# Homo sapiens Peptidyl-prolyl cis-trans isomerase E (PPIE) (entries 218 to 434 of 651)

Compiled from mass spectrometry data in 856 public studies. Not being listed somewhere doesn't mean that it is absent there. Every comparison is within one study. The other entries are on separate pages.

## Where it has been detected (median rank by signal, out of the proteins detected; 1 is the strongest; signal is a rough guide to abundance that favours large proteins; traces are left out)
- cerebral organoids | no. 2400 of 7200 (4 studies, 1100 to 4600)
- HPNE cells | no. 2000 of 4900 (1 study)
- neural progenitor cells | no. 2400 of 7300 (3 studies, 2100 to 2500)
- ACHN cells | no. 1700 of 3400 (1 study)
- QBI-293 cells | no. 2400 of 7000 (1 study)
- LS180 cells | no. 3000 of 11000 (1 study)
- SU.86.86 cells | no. 2500 of 7900 (1 study)
- stem cell-derived cerebral organoids | no. 2100 of 5600 (1 study)
- ML-2 cells | no. 2200 of 5800 (1 study)
- HGEK-16 gingival keratinocytes (Homo sapiens with Aggregatibacter actinomycetemcomitans) | no. 1700 of 3300 (1 study)
- fibroblasts (Homo sapiens with Human betaherpesvirus 5) | no. 2400 of 6900 (1 study)
- HGEK-16 gingival keratinocytes (Homo sapiens with Aggregatibacter aphrophilus) | no. 1700 of 3300 (1 study)
- SD-1 cells | no. 2200 of 5700 (1 study)
- HBEC3-KT cells | no. 2000 of 4600 (1 study)
- JHOC-5 cells | no. 2400 of 6900 (2 studies, 1700 to 3100)
- KBM-7 cells | no. 2500 of 7500 (1 study)
- skin tumor | no. 2400 of 6500 (1 study)
- patient-derived glioblastoma cells | no. 1900 of 4100 (1 study)
- giant cell tumor of bone cells | no. 2500 of 7000 (1 study)
- melanoma cells | no. 2300 of 6100 (2 studies, 1800 to 2800)
- glioblastoma cells | no. 2400 of 6400 (5 studies, 1200 to 4200)
- Huh1 cells | no. 2300 of 5900 (2 studies, 2200 to 2300)
- peripheral blood leukemia cells | no. 2200 of 5600 (3 studies, 2100 to 2300)
- A549 cells (Homo sapiens with Severe acute respiratory syndrome coronavirus 2) | no. 2000 of 4500 (3 studies, 1700 to 2800)
- AML cells | no. 2300 of 6000 (3 studies, 1400 to 3400)
- A-498 cells | no. 2200 of 5300 (2 studies, 1700 to 2700)
- SK-OV-3 cells | no. 2000 of 4400 (4 studies, 700 to 2800)
- A549 cells | no. 2400 of 6400 (25 studies, middle half 1800 to 2800)
- SaOS-2 cells | no. 2500 of 7000 (1 study)
- HPAF-II cells | no. 2100 of 4900 (1 study)
- OCI-AML5 cells | no. 2300 of 5900 (1 study)
- ME-1 cells | no. 2300 of 5800 (1 study)
- transplanted colon organoids | no. 2100 of 4700 (1 study)
- Ramos cells | no. 2200 of 5500 (4 studies, 1600 to 3800)
- HMy2.C1R cells | no. 2600 of 7700 (1 study)
- induced pluripotent stem cells | no. 2600 of 7700 (14 studies, middle half 2100 to 3200)
- A431/CCKBR cells | no. 1800 of 3500 (1 study)
- EGI-1 cells | no. 2300 of 5800 (1 study)
- HGEK-16 gingival keratinocytes (Homo sapiens with Aggregatibacter aphrophilus with Aggregatibacter actinomycetemcomitans) | no. 1700 of 3300 (1 study)
- stem cell-derived islets | no. 2100 of 4700 (1 study)
- LNCaP AI cells | no. 2500 of 6700 (1 study)
- KG-1a cells | no. 2400 of 6000 (1 study)
- double-positive cells | no. 2300 of 5800 (1 study)
- SIG-M5 cells | no. 2300 of 5800 (1 study)
- KG-1 cells | no. 2400 of 6000 (1 study)
- skin | no. 2200 of 5000 (2 studies, 1200 to 3200)
- Kasumi-1 cells | no. 2200 of 5000 (2 studies)
- A2780 cells | no. 2400 of 6100 (4 studies, 1500 to 3100)
- MCF7 and T47D cells | no. 2700 of 7400 (1 study)
- RS4;11 cells | no. 2400 of 5800 (1 study)
- SK-N-SH cells | no. 1800 of 3300 (1 study)
- SNU-387 cells | no. 2500 of 6300 (2 studies, 2400 to 2500)
- HFFF-TERT fibroblasts (Homo sapiens with human cytomegalovirus) | no. 2400 of 5800 (1 study)
- glioma stem cells | no. 2900 of 8500 (2 studies, 1700 to 4000)
- BT-549 cells | no. 2600 of 7000 (3 studies, 1600 to 3300)
- SK-N-SH cells (Homo sapiens with Japanese encephalitis virus) | no. 1800 of 3200 (1 study)
- 293T cells (Homo sapiens with Severe acute respiratory syndrome coronavirus 2) | no. 2700 of 7600 (1 study)
- MDA-MB-231 cells | no. 2300 of 5300 (26 studies, middle half 1800 to 2800)
- P12-ICHIKAWA cells | no. 1800 of 3300 (1 study)
- MFM223 and MDA-MB-231 cells | no. 2600 of 6900 (1 study)
- LUHMES cells | no. 2200 of 4700 (2 studies, 2000 to 2300)
- LOUCY cells | no. 1900 of 3600 (1 study)
- HUVEC-CS cells | no. 2400 of 5900 (1 study)
- PC-3 cells | no. 2600 of 6600 (8 studies, middle half 1100 to 2800)
- SW1990 cells | no. 2600 of 7000 (1 study)
- neurons | no. 2400 of 5800 (1 study)
- HCT-15 cells | no. 2400 of 5900 (2 studies, 1200 to 3700)
- SK-N-SH cells (Homo sapiens with West Nile virus) | no. 1800 of 3200 (1 study)
- prostate cancer organoids | no. 2700 of 7100 (1 study)
- SCC-25 cells | no. 1800 of 3300 (1 study)
- MEG-01 cells | no. 2700 of 7300 (2 studies, 2000 to 3500)
- hepatic progenitor cells | no. 1900 of 3400 (1 study)
- U251 cells | no. 2600 of 6600 (2 studies, 2600 to 2700)
- MRC-5 cells | no. 2200 of 4700 (2 studies, 1600 to 2800)
- A549 cells (Homo sapiens with Influenza B virus) | no. 2400 of 5300 (1 study)
- HepG2 cells | no. 2600 of 6700 (17 studies, middle half 2500 to 3000)
- testis | no. 2400 of 5700 (1 study)
- medulloblastoma | no. 2800 of 7700 (2 studies, 2300 to 3400)
- LNCaP cells | no. 2600 of 6300 (5 studies, 650 to 3200)
- fibroblasts | no. 2700 of 6800 (5 studies, 1400 to 3400)
- SUM159PT cells | no. 2400 of 5600 (5 studies, 600 to 3800)
- 293T cells | no. 2800 of 7600 (1 study)
- naive pluripotent stem cells | no. 2100 of 4300 (1 study)
- HFFF-TERT fibroblasts (Homo sapiens with Vaccinia virus) | no. 2700 of 6900 (2 studies, 2500 to 2900)
- RD cells | no. 2900 of 7700 (2 studies, 2700 to 3100)
- PEER cells | no. 1900 of 3400 (1 study)
- 1321N1 cells | no. 3400 of 11000 (1 study)
- OMM2.5 cells | no. 1900 of 3400 (1 study)
- HFFF-TERT fibroblasts | no. 2700 of 6900 (2 studies, 2500 to 2900)
- PSN1 cells | no. 3100 of 8900 (1 study)
- proximal tubular epithelial cells | no. 2600 of 6400 (1 study)
- telencephalic organoids | no. 2500 of 5900 (1 study)
- alveolar type 2 epithelial cells | no. 1700 of 2600 (1 study)
- HT-1080 cells | no. 2700 of 6600 (4 studies, 1200 to 3300)
- liver | no. 2600 of 6000 (7 studies, 1200 to 4200)
- cardiac organoids | no. 2400 of 5200 (2 studies, 2100 to 2700)
- H1975 cells | no. 1800 of 3000 (1 study)
- H441 cells | no. 2900 of 7600 (3 studies, 1800 to 3200)
- vertebra | no. 2500 of 5700 (1 study)
- embryonic stem cells | no. 2800 of 7100 (6 studies, 1400 to 3400)
- D283 Med cells | no. 3300 of 9600 (1 study)
- iPSC-derived macrophages | no. 2800 of 7200 (2 studies, 1900 to 3700)
- brainstem organoids | no. 1800 of 3000 (1 study)
- LS1034 cells | no. 3000 of 7900 (1 study)
- HGEK-16 gingival keratinocytes | no. 1900 of 3100 (1 study)
- pancreatic islets | no. 2600 of 5800 (2 studies, 2500 to 2600)
- cancer cell lines | no. 2800 of 6900 (2 studies, 2200 to 3400)
- T47D cells | no. 2400 of 5200 (6 studies, 1600 to 3700)
- kidney | no. 2700 of 6400 (1 study)
- SQ20B cells | no. 1900 of 3200 (1 study)
- blastocyst | no. 2600 of 5800 (1 study)
- MKL-1 cells (Homo sapiens with Merkel cell polyomavirus) | no. 2200 of 3900 (1 study)
- kidney tubular epithelial cells | no. 3300 of 9200 (1 study)
- PeTa cells | no. 2100 of 3700 (1 study)
- iPSC-derived retinal pigment epithelium | no. 3000 of 7600 (1 study)
- lentoid bodies | no. 3300 of 8700 (1 study)
- HPDE cells | no. 1800 of 2500 (1 study)
- iPSC-derived astrocytes (Homo sapiens with JC polyomavirus) | no. 3000 of 7600 (1 study)
- BLM cells | no. 3100 of 7700 (1 study)
- NCI-H1975 cells | no. 3100 of 7900 (1 study)
- NB1 cells | no. 3200 of 8300 (2 studies, 2600 to 3800)
- IMR-90 cells | no. 3000 of 7500 (1 study)
- Huh7 cells (Homo sapiens with Severe acute respiratory syndrome coronavirus 2) | no. 3100 of 7600 (1 study)
- RERF-LC-KJ cells | no. 2000 of 3300 (1 study)
- bone marrow mesenchymal stem cells | no. 3000 of 7100 (1 study)
- iPSC-derived endothelial cells | no. 2900 of 6700 (1 study)
- head and neck squamous cell carcinoma tumor | no. 3400 of 9200 (1 study)
- ERα-CALUX cells | no. 2400 of 4700 (1 study)
- GP2d cells | no. 2800 of 6200 (1 study)
- DU145 cells | no. 2800 of 6200 (2 studies, 1900 to 3700)
- NCI-H2030 cells | no. 2700 of 5600 (2 studies, 2000 to 3400)
- SK-N-BE(2) cells (Homo sapiens with Human alphaherpesvirus 3) | no. 2700 of 5600 (1 study)
- AC16 cells | no. 2900 of 6500 (2 studies, 2800 to 2900)
- stratum corneum | no. 2100 of 3500 (1 study)
- RPTEC/TERT1 cells | no. 1800 of 2700 (1 study)
- PNT1A cells | no. 2600 of 5300 (1 study)
- ovarian tumor | no. 3100 of 7300 (3 studies, 2400 to 3100)
- bone marrow mesenchymal progenitor cells | no. 2100 of 3500 (1 study)
- colorectal tumor | no. 3200 of 8000 (2 studies, 3100 to 3300)
- iPSC-derived myoblasts | no. 2700 of 5700 (1 study)
- SeAx cells | no. 2100 of 3500 (1 study)
- tonsil | no. 2500 of 5000 (1 study)
- colon goblet cells | no. 3000 of 6800 (1 study)
- neural stem cells | no. 3300 of 8400 (2 studies, 2800 to 3800)
- iPSC-derived neurons | no. 3000 of 6900 (5 studies, 2400 to 4700)
- JSQ-3 cells | no. 2100 of 3300 (1 study)
- urinary bladder | no. 2400 of 4600 (1 study)
- OECM-1 cells | no. 3000 of 6700 (1 study)
- KMS-34 cells | no. 2500 of 4700 (1 study)
- esophagus | no. 2800 of 5900 (2 studies, 2200 to 3400)
- iPS cells | no. 2400 of 4300 (3 studies, 1700 to 2500)
- ovarian clear cell carcinoma cells | no. 2900 of 6100 (1 study)
- CCRF-CEM cells | no. 2200 of 3600 (1 study)
- CD34+ bone marrow cells | no. 2400 of 4100 (1 study)
- skin fibroblasts | no. 2500 of 4500 (5 studies, 2000 to 2800)
- jejunal mucosa | no. 3000 of 6400 (1 study)
- peripheral blood leukocytes | no. 2400 of 4100 (1 study)
- CD34+ hematopoietic stem/progenitor cells | no. 3100 of 7000 (1 study)
- NCI-H660 cells | no. 3600 of 9500 (1 study)
- iPSC-derived microglia | no. 3000 of 6700 (2 studies, 2900 to 3200)
- HEK293A cells | no. 2500 of 4400 (1 study)
- MRC-5 cells (Homo sapiens with Simian adenovirus Y25 with Severe acute respiratory syndrome coronavirus 2) | no. 2900 of 5900 (1 study)
- hepatocyte-like cells | no. 2100 of 3300 (1 study)
- pancreas | no. 3000 of 6300 (2 studies, 2600 to 3400)
- NCI-H1650 cells | no. 2200 of 3300 (1 study)
- CaOV3 cells | no. 2700 of 5000 (1 study)
- trophectoderm-like cells | no. 3500 of 8600 (1 study)
- CD3+ T cells | no. 2100 of 3100 (1 study)
- A549 cells (Homo sapiens with Simian adenovirus Y25 with Severe acute respiratory syndrome coronavirus 2) | no. 3000 of 6400 (1 study)
- articular chondrocytes | no. 3200 of 7200 (1 study)
- ChiPS4 cells | no. 2300 of 3900 (1 study)
- SK-MEL-28 cells | no. 3900 of 11000 (1 study)
- OMM2.3 cells | no. 2200 of 3300 (1 study)
- HK-2 cells (Homo sapiens with Severe acute respiratory syndrome coronavirus 2) | no. 2500 of 4300 (1 study)
- HFF-1 cells | no. 3200 of 7200 (2 studies, 3000 to 3400)
- heart | no. 2100 of 3200 (2 studies, 1200 to 3100)
- U-87 MG cells | no. 3400 of 7900 (2 studies, 3300 to 3400)
- lung | no. 3200 of 7300 (4 studies, 2400 to 4300)
- medulloblastoma tumor | no. 3500 of 8300 (1 study)
- regulatory T cells | no. 2100 of 3100 (1 study)
- N/TERT keratinocytes | no. 2600 of 4700 (1 study)
- pluripotent stem cells | no. 2900 of 5600 (1 study)
- MOLT-16 cells | no. 2200 of 3400 (1 study)
- A549-ACE2 cells (Homo sapiens with Severe acute respiratory syndrome coronavirus 2) | no. 2900 of 5700 (3 studies, 2000 to 3300)
- AsPC-1 cells | no. 2800 of 5300 (2 studies, 2700 to 2800)
- HCC1937 cells | no. 2400 of 4100 (1 study)
- SK-MEL-147 cells | no. 3400 of 8000 (1 study)
- fibroblasts (Homo sapiens with Murine respirovirus) | no. 3300 of 7300 (1 study)
- iPSC-derived astrocytes | no. 3200 of 6800 (4 studies, 2700 to 4600)
- dermal fibroblasts | no. 2900 of 5800 (7 studies, 960 to 5500)
- pericytes (Homo sapiens with Human immunodeficiency virus 1 with Severe acute respiratory syndrome coronavirus 2) | no. 3100 of 6500 (1 study)
- A1847 cells | no. 2600 of 4400 (1 study)
- KGN cells | no. 2600 of 4200 (2 studies, 1600 to 3500)
- colorectal cancer organoids | no. 3100 of 6300 (2 studies, 3100 to 3200)
- osteoblasts | no. 3300 of 7100 (1 study)
- granulosa cells | no. 2700 of 4600 (1 study)
- LGG275 astrocytoma cells | no. 2900 of 5300 (1 study)
- pericytes (Homo sapiens with Severe acute respiratory syndrome coronavirus 2) | no. 3200 of 6500 (1 study)
- kidney organoids | no. 2600 of 4200 (1 study)
- cultured adipocytes | no. 3100 of 6000 (1 study)
- MEL202 R625G-DEG cells | no. 3500 of 7900 (1 study)
- T cells | no. 2600 of 4400 (5 studies, 2000 to 3300)
- SiHa cells (Homo sapiens with Human papillomavirus type 16) | no. 2500 of 3900 (1 study)
- monocytes | no. 2500 of 3900 (1 study)
- 451Lu cells | no. 2500 of 4000 (1 study)
- tumor | no. 3100 of 6200 (1 study)
- HSB-2 cells | no. 2300 of 3300 (1 study)
- intestinal epithelial cell monolayers | no. 3000 of 5500 (1 study)
- iPSC-derived cardiac cells | no. 3300 of 6800 (1 study)
- low-grade serous ovarian carcinoma cell lines | no. 3000 of 5500 (1 study)
- mesangial cells | no. 3300 of 6800 (1 study)
- Caco-2 cells (Homo sapiens with Severe acute respiratory syndrome coronavirus 2) | no. 2900 of 5100 (4 studies, 2300 to 4100)
- cardiac fibroblasts | no. 2500 of 3900 (1 study)
- IGROV1 cells | no. 2900 of 5200 (1 study)
- HFFF2 cells (Homo sapiens with Human betaherpesvirus 5) | no. 3300 of 6800 (1 study)
- A549-ACE2 cells | no. 3000 of 5700 (3 studies, 2000 to 3100)
- breast | no. 3300 of 6600 (2 studies, 3100 to 3500)